Macaca mulatta PPP1R1B Protein phosphatase 1 regulatory subunit 1B

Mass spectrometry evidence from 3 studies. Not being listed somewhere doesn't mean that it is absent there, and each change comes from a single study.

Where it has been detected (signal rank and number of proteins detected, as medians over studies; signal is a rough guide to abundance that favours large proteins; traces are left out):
thymus [no. 1300 of 6800 (1 study)]
primary visual cortex [no. 570 of 1200 (1 study)]
dorsolateral prefrontal cortex [no. 710 of 1100 (1 study)]
hippocampus [no. 1800 of 5800 (1 study)]
entorhinal cortex [no. 840 of 1300 (1 study)]
hypothalamus [no. 1900 of 6100 (1 study)]
superior temporal gyrus [no. 1900 of 6000 (1 study)]
frontal pole [no. 2000 of 6000 (1 study)]
supramarginal gyrus [no. 2100 of 6200 (1 study)]
ileocecum [no. 2000 of 5300 (1 study)]
pancreas [no. 2100 of 5300 (1 study)]
duodenum [no. 2700 of 5900 (1 study)]
cecum [no. 3200 of 6500 (1 study)]

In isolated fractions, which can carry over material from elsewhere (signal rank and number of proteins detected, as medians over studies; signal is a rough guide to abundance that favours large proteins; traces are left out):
prefrontal cortex, heat-stable fraction [no. 100 of 1200 (1 study)]